**Danio rerio rpl22l1 – Large ribosomal subunit protein eL22**

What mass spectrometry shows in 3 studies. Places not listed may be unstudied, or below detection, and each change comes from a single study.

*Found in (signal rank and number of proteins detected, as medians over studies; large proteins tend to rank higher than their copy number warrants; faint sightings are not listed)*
endothelial cells  no. 730 of 2000 (1 study)
liver  no. 1200 of 5200 (1 study)
larval trunk  no. 1800 of 5700 (1 study)